# Rattus norvegicus Mta3 Metastasis associated 1 family, member 3

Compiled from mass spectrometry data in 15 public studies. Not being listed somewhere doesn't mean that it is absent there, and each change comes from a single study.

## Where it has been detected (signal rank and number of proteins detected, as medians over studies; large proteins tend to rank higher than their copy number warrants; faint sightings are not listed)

thymus — no. 1200 of 3800 (1 study)
INS-1E cells — no. 2400 of 10000 (1 study)
prostate — no. 1600 of 3900 (1 study)
ovary — no. 1400 of 2400 (1 study)
Sertoli cells — no. 2000 of 4400 (1 study)
R28 cells — no. 2200 of 4200 (1 study)
spermatids — no. 2500 of 4200 (1 study)
heart primordium — no. 3600 of 7200 (1 study)
primitive heart tube — no. 3500 of 7100 (1 study)
kidney — no. 3900 of 7600 (2 studies, 2700 to 5100)
INS-1 cells — no. 3200 of 5000 (1 study)
cultured neuronal cells — no. 3700 of 6300 (1 study)
neurointermediate lobe of pituitary — no. 4100 of 7400 (2 studies, 3900 to 4300)
bone marrow mesenchymal stromal cells — no. 4900 of 7300 (1 study)

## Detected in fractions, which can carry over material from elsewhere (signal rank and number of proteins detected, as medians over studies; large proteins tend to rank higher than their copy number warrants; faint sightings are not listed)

INS-1E cells, nucleus — no. 860 of 9300 (1 study)
INS-1E cells, membranes — no. 1600 of 9300 (1 study)

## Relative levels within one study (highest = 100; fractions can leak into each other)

fractions of INS-1E cells: nucleus 100, membranes 27, whole 18, cytoplasm 3

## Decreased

7-day myotubes vs undifferentiated myoblasts [membrane-enriched fraction of rat L6 myoblast cell line differentiated into myotubes]: 1.4x (n=3)

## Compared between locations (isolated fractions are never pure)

cytoplasm vs total lysate [Rattus norvegicus INS-1E cells]: 7x lower (n=3)
nucleus vs total lysate [Rattus norvegicus INS-1E cells]: 5.3x higher (n=3)